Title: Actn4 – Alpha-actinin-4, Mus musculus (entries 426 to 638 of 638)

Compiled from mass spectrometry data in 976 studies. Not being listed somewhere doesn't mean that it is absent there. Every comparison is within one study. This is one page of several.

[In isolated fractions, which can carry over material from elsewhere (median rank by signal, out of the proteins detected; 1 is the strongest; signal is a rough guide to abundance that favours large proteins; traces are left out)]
- cortical cultures, culture medium (Mus musculus with Human alphaherpesvirus 1); no. 100 of 2600 (1 study)
- cerebral cortex, cytosol; no. 180 of 8200 (1 study)
- liver, cytoplasm; no. 170 of 6600 (1 study)
- cerebral cortex, synaptosomes; no. 190 of 8100 (1 study)
- 3T3-J2 fibroblasts, culture medium; no. 71 of 1100 (1 study)
- embryonic stem cells, nuclear extract; no. 120 of 3200 (2 studies, 20 to 230)
- kidney, nuclear extract; no. 180 of 7200 (1 study)
- hippocampus, cytosol; no. 200 of 7800 (1 study)
- C2C12 myotubes, culture medium; no. 79 of 1200 (1 study)
- bone marrow c-Kit+ cells, culture medium; no. 75 of 1000 (1 study)
- cortical cultures, culture medium; no. 120 of 2500 (1 study)
- cerebral cortex, synaptoneurosomes; no. 180 of 5500 (2 studies, 130 to 220)
- brain, synaptoneurosomes; no. 160 of 4300 (1 study)
- macrophages, ribosomes; no. 95 of 1400 (1 study)
- tail tendon, soluble fraction; no. 130 of 2600 (1 study)
- T-cell blasts, exosomes; no. 140 of 3100 (1 study)
- liver, decellularized extracellular matrix; no. 30 of 140 (1 study)
- cancer-associated fibroblasts, culture medium; no. 160 of 3400 (1 study)
- cytotoxic T cells, extracellular vesicles; no. 92 of 1100 (2 studies, 26 to 160)
- RAW264.7 cells, culture medium; no. 80 of 680 (1 study)
- embryonic fibroblasts, culture medium; no. 150 of 2300 (2 studies, 22 to 270)
- dental epithelium, cytoplasm; no. 87 of 790 (1 study)
- iKras PDAC cells, RNA-bound proteins (OOPS interface); no. 150 of 2200 (1 study)
- primary hepatocytes, culture medium; no. 170 of 2900 (1 study)
- lung, extracellular vesicles; no. 160 of 2600 (1 study)
- small intestinal epithelial cells, membranes; no. 260 of 6400 (1 study)
- iKras PDAC cells, OOPS organic phase; no. 170 of 2600 (1 study)
- mast cell intracellular traps, secretome; no. 69 of 440 (1 study)
- prostate dorsolateral lobe, extracellular matrix; no. 120 of 1200 (1 study)
- heart, membranes; no. 240 of 4900 (1 study)
- bone marrow neutrophils, neutrophil extracellular traps (Mus musculus with SFTS virus); no. 220 of 4200 (1 study)
- dermal fibroblasts, culture medium; no. 79 of 510 (3 studies, 48 to 200)
- bone marrow neutrophils, neutrophil extracellular traps; no. 240 of 4600 (1 study)
- pancreatic cancer cells, cell surface; no. 90 of 590 (1 study)
- kidney, integral membranes; no. 160 of 1700 (1 study)
- heart left ventricle, soluble fraction; no. 240 of 3800 (1 study)
- dental epithelium, nucleus; no. 170 of 2000 (1 study)
- embryonic fibroblasts, chromatin gradient fraction 5; no. 93 of 570 (1 study)
- retina outer nuclear layer, outer nuclear layer; no. 220 of 3200 (1 study)
- bone marrow, cytoplasm; no. 350 of 7300 (1 study)
- liver, nuclear extract; no. 330 of 6500 (1 study)
- embryonic stem cells, mitotic chromosomes; no. 240 of 3100 (1 study)
- early differentiated embryonic stem cells, chromatin; no. 280 of 4200 (1 study)
- hepatic stellate cells, cytosol; no. 250 of 3100 (1 study)
- tail tendon, high salt/SDS extract; no. 150 of 1100 (1 study)
- striatum, synaptosomes; no. 400 of 7800 (1 study)
- cytotoxic T cells, culture medium; no. 140 of 1000 (1 study)
- bone marrow-derived macrophages, extracellular vesicles; no. 130 of 830 (1 study)
- keratinocytes, culture medium; no. 85 of 330 (1 study)
- MC38 cells, culture medium; no. 200 of 1800 (1 study)
- lung, integral membranes; no. 230 of 2200 (1 study)
- urinary bladder, integral membranes; no. 210 of 1800 (1 study)
- hippocampus, synaptosomes; no. 350 of 5000 (3 studies, 320 to 980)
- brain microvessels, microvascular fragments; no. 500 of 9100 (1 study)
- spleen, integral membranes; no. 240 of 2200 (1 study)
- hippocampus, FACS-sorted mossy fiber synaptosomes; no. 260 of 2400 (1 study)
- MC3T3-E1 cells, matrix vesicles; no. 220 of 1600 (1 study)
- C2C12 cells, cytoplasm; no. 450 of 6900 (1 study)
- mast cells, secretome; no. 100 of 340 (1 study)
- brain and spinal cord, myelin; no. 370 of 4400 (1 study)
- cultured cancer cell lines, extracellular vesicles; no. 210 of 1400 (1 study)
- J774 macrophages, light membranes; no. 330 of 3100 (1 study)
- splenic dendritic cells, plasma membrane; no. 220 of 1400 (1 study)
- mesothelial cells, cytosol; no. 390 of 4200 (1 study)
- striatum synaptosomes, synaptosomes; no. 310 of 2500 (1 study)
- pancreatic cancer cell lines, culture medium; no. 160 of 650 (1 study)
- stem cells, chromatin; no. 420 of 4300 (1 study)
- T cells, extracellular vesicles; no. 170 of 620 (1 study)
- 4T1 cells, small extracellular vesicles; no. 400 of 3300 (2 studies, 68 to 730)
- induced regulatory T cells, cell surface; no. 350 of 2400 (1 study)
- gastrocnemius muscle, soluble fraction; no. 470 of 4300 (1 study)
- embryonic stem cells, chromatin; no. 450 of 3900 (4 studies, 330 to 1200)
- synaptosomes; no. 400 of 3000 (1 study)
- bone marrow, membranes; no. 680 of 8500 (1 study)
- cerebral cortex, synaptic fraction; no. 310 of 1700 (1 study)
- brain, mitochondria; no. 410 of 2700 (2 studies, 310 to 500)
- cerebellar neurons, axons; no. 270 of 1100 (1 study)
- heart, mitochondria; no. 400 of 2500 (2 studies, 370 to 430)
- liver, extracellular matrix; no. 440 of 2800 (1 study)
- pancreas, extracellular matrix-enriched fraction; no. 290 of 1200 (1 study)
- retina photoreceptor segments, photoreceptor segments; no. 460 of 3000 (1 study)
- primary hepatocytes, insoluble fraction; no. 400 of 2200 (1 study)
- B16-F10 cells, extracellular vesicles; no. 360 of 1400 (2 studies, 320 to 400)
- liver, membranes; no. 570 of 3500 (1 study)
- brain, synaptic vesicles; no. 560 of 3100 (1 study)
- prefrontal cortex, synaptic membranes; no. 560 of 3100 (1 study)
- TKE2 cells, extracellular vesicles; no. 350 of 1200 (1 study)
- liver, extracellular vesicles; no. 380 of 1400 (1 study)
- liver, mitochondria; no. 480 of 2200 (3 studies, 260 to 620)
- embryonic fibroblasts, chromatin gradient fraction 4; no. 460 of 1900 (1 study)
- brain, membranes; no. 640 of 3700 (4 studies, 310 to 760)
- adipocytes, extracellular vesicles; no. 440 of 1800 (1 study)
- bone marrow-derived macrophages, phagosomes; no. 490 of 2100 (1 study)
- pluripotent stem cells, chromatin; no. 840 of 5600 (1 study)
- brain, extracellular vesicles; no. 700 of 3700 (1 study)
- bone marrow-derived dendritic cells, phagosomes; no. 560 of 2300 (1 study)
- RAW264.7 cells, phagosomes; no. 630 of 2800 (1 study)
- hippocampus, synaptic membranes; no. 660 of 2900 (1 study)
- intestine, integral membranes; no. 560 of 1900 (1 study)
- hepatic stellate cells, membranes; no. 800 of 3900 (1 study)
- mesothelial cells, membranes; no. 1100 of 6000 (1 study)
- frontal cortex, synaptosomes; no. 780 of 3000 (1 study)
- retina, membranes; no. 940 of 4200 (1 study)
- liver, nucleus; no. 800 of 2800 (1 study)
- striatum, synaptic membranes; no. 880 of 3000 (1 study)
- inferior colliculus, synaptosome-enriched P2 fraction; no. 1300 of 4700 (1 study)

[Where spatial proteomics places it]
- cytosol; RAW264.7 cells
- actin cytoskeleton; E14TG2a cells

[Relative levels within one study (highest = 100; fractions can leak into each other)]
- blastocyst 100, morula 50, 8-cell embryo 33, 4-cell embryo 32, down to 1-cell embryo 25
- podocytes 100, mesangial cells 56, glomerular endothelial cells 13
- kidney 100, liver 82, brain 46
- intestinal villus 100, intestinal smooth muscle 56, intestinal crypt (Paneth cell-enriched) 41
- thymus 100, lung 65, spleen 59, kidney 27
- tendon 100, skeletal muscle 68, muscle-tendon junction 47
- cultured microglia 100, BV-2 cells 34, microglia 11
- kidney 100, liver 71, brain 55
- kidney 100, stomach 95, large intestine 93, small intestine 75, down to skeletal muscle 19
- paw skin 100, sciatic nerve 48, dorsal root ganglion 29, dorsal spinal cord 16
- olfactory bulb 100, frontal cortex 96, hippocampus 72, septum 63, down to tectum 44
- fractions of 4T1 cells: blebbisomes 100, motile vesicles 78, large extracellular vesicles 75, 2800 g pellet 67, down to small extracellular vesicles 7

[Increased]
- low-quality vs standard-quality feeder layer, medium at 16 h — conditioned medium of lethally irradiated mouse 3T3-J2 fibroblast feeder cells — 1.5× (n=3)
- obese vs lean mice, SEC-isolated AdEVs — adipocyte-derived extracellular vesicles from epididymal white adipose tissue of male C57BL/6J mice, isolated by size-exclusion chromatography — 3.8× (n=4)
- angiotensin II infusion vs no angiotensin II, in control mice — whole aorta of Srf-floxed mice treated with tamoxifen — 1.5× (n=6)
- blastocyst vs full-grown oocyte — blastocysts from C57BL/6J female x PWK/PhJ male mice, cultured in vitro from 8-cell embryos vs full-grown oocytes of C57BL/6J female mice — 2.2× (n=2)
- aged vs postnatal day 25 — brain of mice — 1.6× (n=3)
- 4 weeks vs 1 week of age — brain of C57BL/6J mice — 1.7× (n=9)
- cold (6 °C) for 7 days vs thermoneutrality (30 °C) — crude mitochondrial fraction from brown adipose tissue of adult mice — quantified only in cold 7 d (n=3)
- sorafenib vs DMSO — C2C12 mouse myotubes — 1.6× (n=3)
- interferon gamma vs untreated — cultured Kras-driven mouse cancer cells (PMXS vector control line) — 1.6× (n=3)
- Citrobacter rodentium infection (14 days) vs uninfected, in epithelial Dhps-deleted mice — isolated colonic epithelial cells of mice — 1.5× (n=3)
- C. rodentium-attached vs non-attached cells, wild-type infection at 6 dpi — EpCAM+ colonic epithelial cells sorted from distal colon of C57BL/6 mice — 1.4× (n=3)
- Beng50 vs untreated, wild-type cells — cultured mouse cells with wild-type ZNG1 — 1.6× (n=4)
- 24 h of epiblast-like cell induction vs untreated — mouse embryonic stem cells (E14TG2a) differentiated towards epiblast-like cells — 1.9× (n=4)
- 48 h of epiblast-like cell induction vs untreated — mouse embryonic stem cells (E14TG2a) differentiated towards epiblast-like cells — 1.9× (n=4)
- 72 h of epiblast-like cell induction vs untreated — mouse embryonic stem cells (E14TG2a) differentiated towards epiblast-like cells — 1.7× (n=4)
- serum/LIF steady state vs 2iL ground state — mouse E14Tg2a embryonic stem cells — 2.3× (n=3)
- epiblast-like stem cells (72 h) vs 2iL ground state — mouse E14Tg2a embryonic stem cells — 1.9× (n=3)
- 2iL to serum/LIF for 1 day vs 2iL — mouse E14Tg2a embryonic stem cells — 2.2× (n=3)
- 2iL to serum/LIF for 3 days vs 2iL — mouse E14Tg2a embryonic stem cells — 2× (n=3)
- 2iL to serum/LIF for 7 days vs 2iL — mouse E14Tg2a embryonic stem cells — 2× (n=3)
- Elp3 knockout vs control, both with 50 nM rapamycin — mouse EPP2 pancreatic cancer cells with doxycycline-induced Cas9 — 1.6× (n=5)
- heterozygous Chchd10 mutant knock-in vs wild type — heart tissue of mice — 1.8× (n=4)
- AAV wild-type Rbm20 vs PBS, in wild-type mice — hearts of mice — 1.7× (n=4)
- day 4 neutrophils vs day 0 progenitors, control cells — neutrophils differentiated from mouse Hoxb8 cells for 4 days vs mouse Hoxb8 cell-derived progenitors, before differentiation — 2.1× (n=3)
- differentiated enterocyte-like state (Wnt inhibition with IWP-2) vs crypt-like state (Wnt stimulation with CHIR99021) — mini-gut organoids grown from mouse Lgr5+ intestinal stem cells in Matrigel — 1.6× (n=3)
- differentiated (Wnt inhibition, IWP-2) vs crypt-like (Wnt stimulation, CHIR99021) — mini-gut organoids grown in Matrigel from mouse Lgr5+ intestinal stem cells — 1.6× (n=3)
- unilateral ureteral obstruction vs sham operation — kidney of adult mice — 1.7× (n=5)
- 8F mini-oocytes (day 21) vs in vivo fully grown oocytes — oocyte-like cells (mini-oocytes) induced in culture from mouse embryonic stem cells vs fully grown oocytes collected from ovaries of mice — 1.6× (n=3)
- Pkp2 conditional knockout vs control — right ventricle of mice — 1.4× (n=5)
- high-fat diet, L-NAME and chronic hypoxia vs standard chow diet — right ventricle of adult mice — 1.5× (n=4)
- high-fat diet vs control diet — subcutaneous white adipose tissue of adult male C57BL/6 mice — 1.6× (n=6)
- human aromatase overexpression (AROM+) vs wild type — testis of 11-month-old male mice — 3× (n=3)

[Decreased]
- anti-CD40 + IL-4 (40 h) vs naive — B cells purified from lymph nodes of adult C57BL/6 mice — 1.5× (n=3)
- 5 days after Trypanosoma brucei brucei infection vs before infection, in haptoglobin-knockout mice — blood plasma of haptoglobin-knockout mice — 2.8× (n=4)
- Cstb knockout vs wild type — cerebellar synaptosomes of postnatal day 14 mice — 1.6× (n=5)
- neonatal vs normal-hearing adult — cochleae of male BALB/c mice vs cochleae of adult male BALB/c mice — 2.8× (n=3)
- CRM12 C. rodentium-attached cells (6 dpi) vs uninfected — EpCAM+ colonic epithelial cells sorted from distal colon of C57BL/6 mice — 1.3× (n=3)
- EGF + bFGF vs bFGF alone (10-day culture) — astrocytes cultured from postnatal cerebral cortex of C57BL/6J mice — 1.7× (n=4)
- ZNG1 mutant vs wild type, both with Beng50 — cultured mouse cells with mutant ZNG1 vs cultured mouse cells with wild-type ZNG1 — 1.5× (n=4)
- Dmxl1 and Dmxl2 double knockout vs control sgRNA — conditioned Opti-MEM medium (secretome) of doxycycline-induced Cas9 mouse embryonic fibroblasts — 1.6× (n=5)
- 2i + LIF medium vs serum + LIF medium — 46C mouse embryonic stem cells — 1.6× (n=2)
- 72 h vs 0 h — mouse embryonic stem cell-derived gastruloids — 1.5× (n=3)
- 96 h vs 0 h — mouse embryonic stem cell-derived gastruloids — 1.7× (n=3)
- 120 h vs 0 h — mouse embryonic stem cell-derived gastruloids — 1.9× (n=3)
- DEN-induced tumor vs saline-treated liver — mitochondria isolated from liver of adult C3H/HeJ mice — 2.1× (n=8)
- DEN-induced tumor vs nontumor tissue of DEN-treated mice — mitochondria isolated from liver of adult C3H/HeJ mice — 2.2× (n=9)
- APP NL-G-F knock-in vs wild type, 12 months old — CD11b-positive microglia isolated from cerebrum of mice — 1.6× (n=3)
- corneal abrasion (18 h) vs basal, in Pax6+/- mutant mice — tears of adult female mice — 1.6× (n=5)
- corneal abrasion (18 h) vs basal, in Pax6+/- mutant mice — tears of adult male mice — 1.9× (n=5)

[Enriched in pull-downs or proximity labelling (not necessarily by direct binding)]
- alpha-adducin pull-down vs control IgG — co-immunoprecipitates from cultured mouse hippocampal neurons (DIV 20) — quantified only in adducin bait (n=2)
- anti-GR pull-down vs IgG pull-down, in wild-type cells — anti-GR ChIP pull-downs from mouse embryonic fibroblasts — 35× (n=3)
- BirA*-PDLIM5 proximity labelling vs BirA* control — streptavidin pull-downs of biotinylated proteins from mouse im-PSC-C2 pancreatic fibroblasts — 26× (n=3)
- BirA*-ponsin proximity labelling vs BirA* alone — streptavidin pull-downs of biotinylated proteins from mouse im-PSC-C2 pancreatic fibroblasts — quantified only in Ponsin bait (n=3)
- GR ChIP vs IgG ChIP, low-fat diet — anti-GR chromatin pull-downs from liver of mice on a low-fat diet vs anti-IgG chromatin pull-downs from liver of mice on a low-fat diet — 4.4× (n=3)
- GR ChIP vs IgG ChIP, high-fat diet — anti-GR chromatin pull-downs from liver of mice on a high-fat diet vs anti-IgG chromatin pull-downs from liver of mice on a high-fat diet — 5.1× (n=3)
- APEX2-CCNF biotinylation with biotin-phenol vs without biotin-phenol — streptavidin pull-downs from mouse N2a cells stably expressing myc-APEX2-CCNF — quantified only in with biotin-phenol (n=3)
- 3XFLAG-YAP pull-down vs 3XFLAG-Ruby pull-down — anti-FLAG pull-downs from conditionally immortalized mouse podocytes (hsMPs) expressing 3XFLAG-tagged protein — 5.1× (n=5)
- 3XFLAG-TAZ pull-down vs 3XFLAG-Ruby pull-down — anti-FLAG pull-downs from conditionally immortalized mouse podocytes (hsMPs) expressing 3XFLAG-tagged protein — 13× (n=5)
- wild-type Cplx4 peptide pull-down vs SNARE-binding-deficient mutant Cplx4 peptide pull-down — Cplx4 peptide affinity purifications from detergent extracts of adult mouse retina — 6.7× (n=6, technical repeats)

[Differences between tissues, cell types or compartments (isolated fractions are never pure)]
- big EVs vs small EVs — Mus musculus 4T1 cells — 3.8× higher (n=3)
- MoVes vs small EVs — extracellular vesicles from mouse 4T1 breast cancer cells — 12× higher (n=3)
- MDVs vs parental mitochondria, PINK1 wild-type — Mus musculus brain — 8.1× lower (n=3)
- isolated brain endothelial cells vs full brain tissue — Mus musculus — 4.3× higher (n=4)
- cerebellum vs hippocampus, males — Mus musculus synaptic membranes — 2× lower (n=4)
- cerebellum vs frontal cortex — Mus musculus — 1.8× lower (n=8)
- GFP-positive interneurons vs GFP-negative cells, both from sham mice — Mus musculus — 2.3× lower (n=6)
- GFP-positive interneurons vs GFP-negative cells, both sham — Mus musculus — 3× lower (n=6)
- dorsal spinal cord vs dorsal root ganglia — Mus musculus — 1.7× lower (n=6)
- BFP-positive vs reporter-negative cells — FACS-sorted cells from mouse embryonic stem cell-derived gastruloids — 1.8× higher (n=3)
- crypt region (Paneth cell-enriched) vs villi — laser-capture microdissected regions of mouse small intestine — 2.4× lower (n=3)
- kidney vs brain — Mus musculus — 2.1× higher (n=2)
- kidney vs brain — Mus musculus — 1.8× higher (n=2)
- kidney vs liver, ZT4 — Mus musculus nuclear extract — 1.7× higher (n=3)
- kidney vs liver, ZT7 — Mus musculus nuclear extract — 2× higher (n=3)
- liver vs brain — Mus musculus — 1.8× higher (n=2)
- pericentric heterochromatin vs whole nuclei, liver — Mus musculus liver — 47× lower (n=3)
- lung vs kidney — Mus musculus — 2.1× higher (n=3)
- lung vs liver — Mus musculus membranes — 1.9× higher (n=3)
- lung vs liver, ZT7 — Mus musculus nuclear extract — 1.6× higher (n=3)
- lung vs liver, ZT10 — Mus musculus nuclear extract — 1.9× higher (n=3)
- mesangial cells vs endothelial cells — Mus musculus — 4.5× higher (n=5)
- nucleus vs cytosol — mouse neural stem cells — 1.6× lower (n=4)
- podocytes vs endothelial cells — Mus musculus — 7.9× higher (n=5)
- outer nuclear layer vs photoreceptor segments, in control mice — Mus musculus — 2× higher (n=6)
- TIS vs parental cell lysate — Mus musculus T-cell blasts — 9× higher (n=3)
- exosomes vs parental cell lysate — Mus musculus T-cell blasts — 1.9× higher (n=3)
- TIS vs parental cell lysate — Mus musculus T-cell blasts — 5.7× higher (n=3)
- exosomes vs parental cell lysate — Mus musculus T-cell blasts — 2.8× higher (n=3)
- tendon vs muscle-tendon junction — soleus muscle of mice, dissected into parts — 1.9× higher (n=4)

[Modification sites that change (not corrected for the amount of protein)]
- S160 phosphorylation (P57780): HBSS starvation (1 h) vs fed DMEM, in ULK1-re-expressing cells — ULK1/ULK2 double knockout mouse embryonic fibroblasts — 1.6× higher (n=5)
- S160 phosphorylation (P57780): etoposide (0.5 µM, 4 h) vs untreated — mouse embryonic stem cells grown in SILAC medium — 1.5× higher (n=2)
- S160 phosphorylation (P57780): 450 mOsm/l medium vs 350 mOsm/l control, both at 37 °C — quiescent primary lung fibroblasts from mice, grown to confluence in culture — 1.6× lower (n=2)
- S368 phosphorylation (P57780): HBSS starvation (1 h) vs fed DMEM, in ULK1-re-expressing cells — ULK1/ULK2 double knockout mouse embryonic fibroblasts — 1.7× higher (n=5)